Phytic acid

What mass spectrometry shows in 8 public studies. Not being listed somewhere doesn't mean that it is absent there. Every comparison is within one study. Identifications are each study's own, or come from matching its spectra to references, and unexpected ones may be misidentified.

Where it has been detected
* edible part (Allium cepa); 1 study
* edible part (Allium sativum); 1 study
* IMR-90 cells (Homo sapiens); 1 study
* brain (Mus musculus); 1 study
* cecal contents (Mus musculus with Anaerostipes sp.); 1 study
* cecal contents (Mus musculus with Citrobacter portucalensis); 1 study
* feces (Mus musculus with Anaerostipes sp.); 1 study
* feces (Mus musculus with Citrobacter portucalensis); 1 study
* cecum (Mus musculus with Escherichia coli); 1 study
* cecum (Mus musculus); 1 study
* cecal contents (Mus musculus); 1 study
* edible part (Phaseolus vulgaris); 1 study
* fruit (Prunus armeniaca); 1 study
* liver (Rattus norvegicus); 1 study